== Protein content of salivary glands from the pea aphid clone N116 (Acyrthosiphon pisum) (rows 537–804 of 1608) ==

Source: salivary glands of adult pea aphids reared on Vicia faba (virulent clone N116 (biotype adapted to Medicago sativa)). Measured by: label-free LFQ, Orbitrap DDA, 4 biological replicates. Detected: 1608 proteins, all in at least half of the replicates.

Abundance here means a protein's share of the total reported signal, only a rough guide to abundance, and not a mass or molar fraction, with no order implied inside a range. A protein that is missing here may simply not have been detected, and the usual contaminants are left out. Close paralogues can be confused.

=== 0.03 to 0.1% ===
Gene or accession	Description
ACPISUM_000788-T1	ribose-phosphate pyrophosphokinase 1 isoform X1
ACPISUM_001524-T1	translocon-associated protein subunit gamma
ACPISUM_001748-T1	delta-1-pyrroline-5-carboxylate dehydrogenase, mitochondrial
ACPISUM_002663-T1	dentin sialophosphoprotein isoform X22
ACPISUM_003391-T1	skin secretory protein xP2-like
ACPISUM_003484-T1	vesicle-trafficking protein SEC22b-B
ACPISUM_004376-T1	26S proteasome non-ATPase regulatory subunit 4
ACPISUM_004551-T1	thioredoxin, mitochondrial
ACPISUM_005279-T1	6-phosphogluconolactonase
ACPISUM_005446-T1	hsp90 co-chaperone Cdc37
ACPISUM_006067-T1	alpha-actinin, sarcomeric isoform X1
ACPISUM_006116-T1	cytosolic non-specific dipeptidase
ACPISUM_006631-T1	serine protease inhibitor Kazal-type 1
ACPISUM_007133-T1	leucine-rich repeat-containing protein 15-like isoform X7
ACPISUM_007368-T1	leucine-rich repeats and immunoglobulin-like domains protein 1
ACPISUM_007588-T1	ATP synthase subunit delta, mitochondrial
ACPISUM_007720-T1	CD63 antigen-like
ACPISUM_008350-T1	NADH-quinone oxidoreductase subunit B 2-like
ACPISUM_008417-T1	proteasome subunit beta type-1
ACPISUM_008451-T1	heterogeneous nuclear ribonucleoprotein H2 isoform X2
ACPISUM_008715-T3	CLUMA_CG001125, isoform A
ACPISUM_008858-T1	26S protease regulatory subunit 8
ACPISUM_008896-T1	MICOS complex subunit MIC19
ACPISUM_009459-T1	peroxidasin homolog
ACPISUM_009515-T1	proteasome subunit alpha type-3
ACPISUM_009766-T1	septin-1
ACPISUM_009970-T1	40S ribosomal protein S9
ACPISUM_011337-T1	KH domain-containing, RNA-binding, signal transduction-associated protein 2-like
ACPISUM_011368-T1	vesicle-fusing ATPase 1-like
ACPISUM_011441-T1	glucose dehydrogenase
ACPISUM_011507-T1	uncharacterized PE-PGRS family protein PE_PGRS20
ACPISUM_011562-T1	coatomer subunit delta
ACPISUM_012062-T1	aminopeptidase N-like
ACPISUM_012124-T1	protein BCCIP homolog
ACPISUM_012263-T1	NADH dehydrogenase [ubiquinone] 1 beta subcomplex subunit 10
ACPISUM_012328-T1	carbonyl reductase
ACPISUM_012668-T1	glutamine and serine-rich protein 1-like isoform X1
ACPISUM_012743-T1	coatomer subunit alpha
ACPISUM_013066-T1	serine/threonine-protein phosphatase 2A catalytic subunit alpha isoform
ACPISUM_013264-T1	serpin B4-like isoform X3
ACPISUM_013563-T1	glucosidase 2 subunit beta
ACPISUM_013817-T1	fructose-1,6-bisphosphatase 1
ACPISUM_013950-T1	protein transport protein Sec24C
ACPISUM_014674-T1	echinoderm microtubule-associated protein-like 2 isoform X2
ACPISUM_014801-T1	NADH-ubiquinone oxidoreductase 75 kDa subunit, mitochondrial
ACPISUM_015151-T1	ras-related protein Rab-2A
ACPISUM_015366-T1	macrophage migration inhibitory factor-like
ACPISUM_015539-T1	very-long-chain enoyl-CoA reductase
ACPISUM_016012-T1	serine-arginine protein 55 isoform X2
ACPISUM_016013-T1	93 kDa serpin
ACPISUM_016175-T1	N-acetyl-D-glucosamine kinase
ACPISUM_016439-T1	putative defense protein Hdd11
ACPISUM_016519-T1	uncharacterized protein LOC100573156
ACPISUM_016526-T1	OS-D-like protein, OS-D1
ACPISUM_017249-T1	UDP-glucose:glycoprotein glucosyltransferase
ACPISUM_017653-T1	NADH dehydrogenase [ubiquinone] 1 alpha subcomplex subunit 13
ACPISUM_018163-T1	S-phase kinase-associated protein 1
ACPISUM_019508-T1	60S ribosomal protein L28
ACPISUM_020577-T1	proteasomal ubiquitin receptor ADRM1 homolog
ACPISUM_020941-T1	ubiquitin-conjugating enzyme E2 N
ACPISUM_021144-T1	adenylate cyclase, terminal-differentiation specific
ACPISUM_021298-T1	isocitrate dehydrogenase
ACPISUM_021476-T1	complement component 1 Q subcomponent-binding protein, mitochondrial
ACPISUM_021999-T1	regucalcin-like
ACPISUM_022833-T1	reticulon-1 isoform X1
ACPISUM_023170-T1	phenoloxidase 2-like
ACPISUM_023643-T1	pre-mRNA-processing factor 19
ACPISUM_025202-T1	40S ribosomal protein S4
ACPISUM_026119-T1	aminopeptidase N-like
ACPISUM_026258-T2	polyadenylate-binding protein 2
ACPISUM_026909-T1	clathrin light chain isoform X1
ACPISUM_029535-T1	ATP-dependent RNA helicase WM6

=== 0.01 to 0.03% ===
Gene or accession	Protein
ACPISUM_000058-T1	60S ribosomal protein L35
ACPISUM_000546-T1	cullin-associated NEDD8-dissociated protein 1
ACPISUM_001014-T1	cytochrome c oxidase subunit NDUFA4
ACPISUM_001437-T1	T-complex protein 1 subunit theta
ACPISUM_001721-T1	adenylosuccinate synthetase
ACPISUM_001953-T1	isocitrate dehydrogenase
ACPISUM_002207-T1	
ACPISUM_002659-T1	protein yellow
ACPISUM_002752-T2	60S ribosomal protein L31
ACPISUM_002895-T1	tyrosine--tRNA ligase, cytoplasmic
ACPISUM_002913-T1	pyridoxal kinase
ACPISUM_003270-T1	ATP-dependent 6-phosphofructokinase isoform X1
ACPISUM_003705-T1	tubulin-specific chaperone A
ACPISUM_003801-T1	NADH dehydrogenase [ubiquinone] iron-sulfur protein 6, mitochondrial
ACPISUM_003813-T1	transmembrane emp24 domain-containing protein 6
ACPISUM_003843-T1	dynamin-1-like protein
ACPISUM_004574-T1	ubiquitin-conjugating enzyme E2-17 kDa
ACPISUM_004933-T1	probable pseudouridine-5-phosphatase
ACPISUM_005408-T1	zinc finger protein on ecdysone puffs-like
ACPISUM_005409-T1	failed axon connections
ACPISUM_005452-T3	dynamin isoform X1
ACPISUM_005493-T1	probable small nuclear ribonucleoprotein Sm D2
ACPISUM_005550-T1	hrp65 protein-like isoform X2
ACPISUM_005732-T1	2-oxoisovalerate dehydrogenase subunit beta, mitochondrial
ACPISUM_005785-T1	coatomer subunit beta
ACPISUM_005943-T1	ubiquitin-fold modifier-conjugating enzyme 1
ACPISUM_006140-T1	pyrroline-5-carboxylate reductase 1, mitochondrial
ACPISUM_006568-T1	NADH dehydrogenase [ubiquinone] 1 subunit C2
ACPISUM_006569-T1	endoplasmic reticulum lectin 1 isoform X2
ACPISUM_006656-T1	eukaryotic translation initiation factor 3 subunit A
ACPISUM_006668-T1	actin-related protein 2/3 complex subunit 5-like protein
ACPISUM_006989-T1	adenosine kinase 2
ACPISUM_007054-T1	glutathione synthetase-like isoform X1
ACPISUM_007210-T1	eukaryotic peptide chain release factor GTP-binding subunit ERF3A
ACPISUM_007226-T1	alpha-N-acetylgalactosaminidase-like
ACPISUM_007437-T1	lipoamide acyltransferase component of branched-chain alpha-keto acid dehydrogenase complex, mitochondrial
ACPISUM_007472-T1	NADH dehydrogenase [ubiquinone] 1 alpha subcomplex subunit 9, mitochondrial
ACPISUM_007486-T1	DE-cadherin isoform X2
ACPISUM_007624-T1	proteasome subunit beta type-4
ACPISUM_007693-T1	uncharacterized abhydrolase domain-containing protein DDB_G0269086-like isoform X2
ACPISUM_007865-T1	
ACPISUM_008093-T1	microtubule-associated protein RP/EB family member 1 isoform X1
ACPISUM_008264-T1	eukaryotic translation initiation factor 3 subunit L
ACPISUM_008366-T1	
ACPISUM_008604-T1	probable trans-2-enoyl-CoA reductase, mitochondrial
ACPISUM_008647-T1	myophilin
ACPISUM_008854-T1	venom serine carboxypeptidase-like
ACPISUM_008863-T1	26S proteasome non-ATPase regulatory subunit 11
ACPISUM_008894-T1	pyrimidodiazepine synthase-like
ACPISUM_008898-T1	lipase maturation factor 2-like
ACPISUM_008990-T1	ATP-dependent RNA helicase DDX3X
ACPISUM_009106-T1	proteasome subunit alpha type-4
ACPISUM_009419-T1	neutral alpha-glucosidase AB
ACPISUM_009503-T1	BTB/POZ domain-containing protein KCTD16
ACPISUM_009553-T1	prefoldin subunit 6
ACPISUM_009617-T1	glutamate decarboxylase
ACPISUM_009704-T1	macro domain-containing protein CT2219-like
ACPISUM_009805-T1	dolichyl-diphosphooligosaccharide--protein glycosyltransferase subunit 1
ACPISUM_009811-T1	ATP-dependent RNA helicase dbp2-like
ACPISUM_009874-T1	NADH dehydrogenase [ubiquinone] iron-sulfur protein 3, mitochondrial
ACPISUM_009880-T1	ATP synthase subunit g, mitochondrial
ACPISUM_009924-T3	casein kinase II subunit alpha isoform X1
ACPISUM_010024-T1	succinyl-CoA:3-ketoacid coenzyme A transferase 1, mitochondrial
ACPISUM_010027-T2	aminoacylase-1-like isoform X1
ACPISUM_010150-T1	neural cell adhesion molecule 1-like isoform X1
ACPISUM_010184-T1	calumenin
ACPISUM_010229-T1	protein lethal(2)essential for life
ACPISUM_010331-T1	prolyl 4-hydroxylase subunit alpha-2-like isoform X1
ACPISUM_010455-T1	vicilin-like seed storage protein At2g18540
ACPISUM_010497-T1	apolipoprotein D-like
ACPISUM_010587-T1	endocuticle structural glycoprotein SgAbd-2
ACPISUM_010653-T1	leucine-rich repeats and immunoglobulin-like domains protein 1
ACPISUM_010716-T1	peroxidasin homolog
ACPISUM_010796-T1	aminopeptidase N
ACPISUM_010819-T1	NADH-cytochrome b5 reductase 2 isoform X2
ACPISUM_010825-T1	GILT-like protein 1
ACPISUM_011081-T1	thioredoxin-related transmembrane protein 1-like
ACPISUM_011156-T1	cathepsin B
ACPISUM_011246-T1	elongation factor Tu, mitochondrial
ACPISUM_011340-T1	beta-ureidopropionase
ACPISUM_011362-T1	transcription elongation factor B polypeptide 2
ACPISUM_011383-T1	kielin/chordin-like protein
ACPISUM_011462-T1	cuticular protein CPR54
ACPISUM_011504-T1	Phosphonates-binding periplasmic protein
ACPISUM_011540-T1	eukaryotic translation initiation factor 3 subunit C
ACPISUM_011806-T1	endophilin-A isoform X1
ACPISUM_011898-T1	venom protease-like
ACPISUM_012030-T1	prohibitin-2 isoform X1
ACPISUM_012074-T1	proteasome subunit beta type-2-like
ACPISUM_012126-T1	coatomer subunit gamma
ACPISUM_012251-T1	threonine--tRNA ligase, cytoplasmic isoform X1
ACPISUM_012311-T1	probable methylthioribulose-1-phosphate dehydratase isoform X1
ACPISUM_012651-T1	myosin heavy chain, non-muscle isoform X3
ACPISUM_012728-T1	protein takeout-like
ACPISUM_012840-T1	cAMP-dependent protein kinase type II regulatory subunit
ACPISUM_012972-T1	NADH-ubiquinone oxidoreductase subunit 8
ACPISUM_013004-T1	proteasome subunit alpha type-2
ACPISUM_013094-T1	programmed cell death 6-interacting protein
ACPISUM_013274-T1	phenoloxidase-activating factor 2-like
ACPISUM_013339-T1	RNA-binding protein squid-like
ACPISUM_013389-T1	small glutamine-rich tetratricopeptide repeat-containing protein alpha
ACPISUM_013436-T1	peroxisomal multifunctional enzyme type 2 isoform X1
ACPISUM_013464-T1	Selenium-binding protein 1-A
ACPISUM_013474-T1	serine--tRNA ligase, cytoplasmic
ACPISUM_013718-T1	glutaryl-CoA dehydrogenase, mitochondrial isoform X1
ACPISUM_013748-T1	ubiquitin carboxyl-terminal hydrolase 14
ACPISUM_014027-T1	glutaredoxin 3
ACPISUM_014182-T1	lysine--tRNA ligase isoform X1
ACPISUM_014245-T1	chromobox protein homolog 1-like
ACPISUM_014384-T1	AP-1 complex subunit beta-1
ACPISUM_014544-T1	tubulointerstitial nephritis antigen-like
ACPISUM_014621-T1	NADH dehydrogenase [ubiquinone] 1 beta subcomplex subunit 11, mitochondrial
ACPISUM_014742-T1	importin subunit alpha-7
ACPISUM_014780-T1	very long-chain specific acyl-CoA dehydrogenase, mitochondrial
ACPISUM_014835-T1	xaa-Pro aminopeptidase 1
ACPISUM_014854-T1	aspartate aminotransferase, cytoplasmic
ACPISUM_015318-T1	proteasome subunit alpha type-6-like
ACPISUM_015355-T1	rab proteins geranylgeranyltransferase component A 1
ACPISUM_015632-T1	cAMP-regulated phosphoprotein 19-B
ACPISUM_015766-T1	26S proteasome non-ATPase regulatory subunit 1
ACPISUM_015768-T1	T-complex protein 1 subunit gamma
ACPISUM_015778-T1	dihydropyrimidinase isoform X1
ACPISUM_016169-T1	peroxiredoxin-2 isoform X2
ACPISUM_016195-T1	dihydrolipoyllysine-residue succinyltransferase component of 2-oxoglutarate dehydrogenase complex, mitochondrial
ACPISUM_016196-T1	26S proteasome non-ATPase regulatory subunit 12
ACPISUM_016258-T1	cytosolic non-specific dipeptidase-like
ACPISUM_016259-T1	26S protease regulatory subunit 4
ACPISUM_016340-T1	pyridoxine-5-phosphate oxidase
ACPISUM_016569-T1	proteasome subunit beta type-3
ACPISUM_016605-T1	microtubule-associated protein futsch
ACPISUM_016672-T1	probable histone-binding protein Caf1
ACPISUM_016681-T1	ubiquitin thioesterase otubain-like
ACPISUM_016685-T1	uncharacterized protein LOC100569335
ACPISUM_016776-T1	mitochondrial import inner membrane translocase subunit Tim8
ACPISUM_017315-T1	eukaryotic translation initiation factor 4E-like isoform X1
ACPISUM_017421-T1	NADH-ubiquinone oxidoreductase 49 kDa subunit
ACPISUM_017739-T1	cytochrome b-c1 complex subunit 8
ACPISUM_017932-T1	26S proteasome non-ATPase regulatory subunit 2
ACPISUM_017944-T1	NADH dehydrogenase [ubiquinone] iron-sulfur protein 5
ACPISUM_018131-T1	acyl-protein thioesterase 1
ACPISUM_018233-T1	glucose dehydrogenase
ACPISUM_018316-T1	1,2-dihydroxy-3-keto-5-methylthiopentene dioxygenase
ACPISUM_018345-T1	transmembrane 9 superfamily member 2
ACPISUM_018507-T1	aminopeptidase N isoform X1
ACPISUM_018790-T1	coatomer subunit beta
ACPISUM_018846-T1	uroporphyrinogen decarboxylase
ACPISUM_018847-T1	dnaJ homolog subfamily A member 1
ACPISUM_018896-T1	uncharacterized protein LOC100571995
ACPISUM_019038-T1	multiple coagulation factor deficiency protein 2 homolog
ACPISUM_019040-T1	eukaryotic translation initiation factor 4H isoform X1
ACPISUM_019228-T1	elongin-C
ACPISUM_019245-T1	mitochondrial dicarboxylate carrier
ACPISUM_019347-T1	17-beta-hydroxysteroid dehydrogenase 13-like
ACPISUM_019736-T2	uncharacterized protein LOC100574284 isoform X2
ACPISUM_019837-T1	serine/threonine-protein phosphatase 2B catalytic subunit 3-like isoform X2
ACPISUM_019970-T1	glutathione hydrolase 1 proenzyme-like isoform X2
ACPISUM_019988-T1	hemocyte protein-glutamine gamma-glutamyltransferase-like
ACPISUM_019992-T1	transmembrane emp24 domain-containing protein bai-like
ACPISUM_020110-T1	eukaryotic translation initiation factor 3 subunit M
ACPISUM_020268-T1	protein ZK1073.1
ACPISUM_020344-T1	myelin expression factor 2 isoform X1
ACPISUM_020350-T1	myosin-2 essential light chain isoform X2
ACPISUM_020417-T1	cytochrome c oxidase subunit 5B, mitochondrial-like
ACPISUM_020452-T1	protein CDV3 homolog
ACPISUM_020530-T1	3-oxoacyl-[acyl-carrier-protein] reductase FabG-like
ACPISUM_020651-T1	sodium/potassium-transporting ATPase subunit alpha-like
ACPISUM_020702-T1	serine protease 44-like
ACPISUM_020954-T1	ubiquitin carboxyl-terminal hydrolase isozyme L3
ACPISUM_020982-T1	electron transfer flavoprotein-ubiquinone oxidoreductase, mitochondrial
ACPISUM_021012-T2	ribulose-phosphate 3-epimerase
ACPISUM_021198-T1	SH3 domain-containing kinase-binding protein 1
ACPISUM_021202-T1	eukaryotic translation initiation factor 4B
ACPISUM_021384-T1	
ACPISUM_021389-T1	putative glutamate synthase
ACPISUM_021665-T1	eukaryotic translation initiation factor 1A, X-chromosomal
ACPISUM_021997-T1	regucalcin-like isoform X1
ACPISUM_022018-T1	ras-related protein Rab-7a
ACPISUM_022073-T3	glycogen debranching enzyme isoform X2
ACPISUM_022099-T1	asparagine synthetase [glutamine-hydrolyzing]
ACPISUM_022426-T1	NADH dehydrogenase [ubiquinone] 1 beta subcomplex subunit 7
ACPISUM_022535-T1	PDZ and LIM domain protein Zasp isoform X1
ACPISUM_022903-T1	rRNA 2-O-methyltransferase fibrillarin
ACPISUM_022912-T1	calbindin-32 isoform X1
ACPISUM_022995-T1	cuticle protein 7-like
ACPISUM_023044-T1	alpha-tocopherol transfer protein-like
ACPISUM_023096-T1	histidine triad nucleotide-binding protein 1
ACPISUM_023152-T1	coronin-1C
ACPISUM_023906-T1	Apoptosis inducing protein
ACPISUM_024071-T1	uncharacterized protein LOC107885141
ACPISUM_024072-T1	bifunctional glutamate/proline--tRNA ligase
ACPISUM_024488-T1	1-phosphatidylinositol 4,5-bisphosphate phosphodiesterase isoform X1
ACPISUM_024538-T1	sorting nexin lst-4
ACPISUM_027737-T1	dynein light chain 1, cytoplasmic
ACPISUM_028432-T1	phosphatidylinositol transfer protein alpha isoform isoform X2
ACPISUM_028967-T1	aminopeptidase N
ACPISUM_029759-T1	uncharacterized protein LOC107883839